# MTN1 (5'-methylthioadenosine nucleosidase) in Arabidopsis thaliana

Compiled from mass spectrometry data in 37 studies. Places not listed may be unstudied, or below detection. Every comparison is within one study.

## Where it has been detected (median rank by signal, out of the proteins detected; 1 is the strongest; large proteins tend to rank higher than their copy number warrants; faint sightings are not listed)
root  #1500 of 6600 (5 studies, 1300 to 1600)
seedling  #1500 of 4300 (15 studies, middle half 1300 to 2200)
seedling (Arabidopsis thaliana with Actinacidiphila cocklensis)  #1100 of 2400 (1 study)
leaf  #1400 of 3100 (5 studies, 1200 to 2100)
seedling (Arabidopsis thaliana with Actinacidiphila bryophytorum)  #1300 of 2400 (1 study)
cultured cells  #1600 of 3500 (3 studies, 1500 to 3700)
whole plant  #2100 of 4600 (4 studies, 1200 to 2700)
seed  #2200 of 4600 (2 studies, 980 to 3400)
leaf epidermis (Arabidopsis thaliana with Fusarium graminearum)  #2000 of 3600 (1 study)
shoot  #2400 of 4400 (5 studies, 1900 to 2700)
cell suspension culture  #2500 of 4800 (1 study)
leaf epidermis  #2200 of 3700 (1 study)

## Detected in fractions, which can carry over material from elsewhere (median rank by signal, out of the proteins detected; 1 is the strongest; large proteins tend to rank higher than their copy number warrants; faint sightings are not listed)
cell suspension culture, soluble fraction  #1700 of 6000 (1 study)

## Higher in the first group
nitrogen starvation vs control with nitrogen — Arabidopsis thaliana Col-0 plants — 1.8-fold (n=4)
nitrogen starvation vs control with nitrogen, in atg8 nine-gene mutant — Arabidopsis thaliana plants — 1.7-fold (n=4)

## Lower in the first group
72 h white light vs 0 h (etiolated) — whole seedlings of Arabidopsis thaliana Col-0 grown 3 days in the dark — 2-fold (n=3)
96 h white light vs 0 h (etiolated) — whole seedlings of Arabidopsis thaliana Col-0 grown 3 days in the dark — 2-fold (n=3)

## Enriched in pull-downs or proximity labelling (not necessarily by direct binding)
YFP-RH3 pull-down vs untransformed control, Pst DC3000 (HopZ1a) inoculated — anti-GFP pull-downs from leaves of adult Arabidopsis thaliana plants inoculated with Pseudomonas syringae pv. tomato DC3000 (HopZ1a) — 2.9-fold (n=3)